**FAS1 (Fatty acid synthase subunit beta), Candida albicans**

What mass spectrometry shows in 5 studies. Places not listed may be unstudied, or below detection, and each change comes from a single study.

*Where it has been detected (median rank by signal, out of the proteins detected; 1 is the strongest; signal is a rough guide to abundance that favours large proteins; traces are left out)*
* cultured cells | #53 of 3600 (3 studies, 6 to 100)
* bone marrow-derived macrophages (Mus musculus with Candida albicans) | #180 of 9300 (1 study)

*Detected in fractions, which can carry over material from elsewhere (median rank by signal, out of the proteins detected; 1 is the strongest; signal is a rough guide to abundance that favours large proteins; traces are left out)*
* biofilm, extracellular vesicles | #29 of 400 (1 study)

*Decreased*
* Candida albicans SC5314 cells | Spider medium vs YNB minimal medium | 1.9-fold (n=4)